# capns1b (Calpain small subunit 1b isoform X1), Danio rerio

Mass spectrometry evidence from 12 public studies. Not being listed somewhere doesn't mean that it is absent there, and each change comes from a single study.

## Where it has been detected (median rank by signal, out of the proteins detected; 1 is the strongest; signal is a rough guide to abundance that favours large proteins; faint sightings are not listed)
* eye [rank 320 of 2700 (1 study)]
* sperm [rank 570 of 4700 (1 study)]
* heart atrium [rank 270 of 830 (1 study)]
* PAC2 cells [rank 810 of 6400 (1 study)]
* embryo [rank 410 of 1500 (1 study)]
* larval trunk [rank 810 of 5700 (1 study)]
* atrium [rank 810 of 5300 (1 study)]
* ventricle [rank 870 of 5000 (1 study)]
* testis [rank 490 of 1100 (1 study)]
* heart [rank 600 of 1200 (1 study)]
* endothelial cells [rank 770 of 2000 (1 study)]
* liver [rank 2000 of 5200 (1 study)]

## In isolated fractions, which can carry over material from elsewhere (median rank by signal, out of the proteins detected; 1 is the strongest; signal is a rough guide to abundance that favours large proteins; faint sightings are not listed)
* lens, cortex [rank 130 of 1600 (1 study)]
* lens, nucleus [rank 210 of 1500 (1 study)]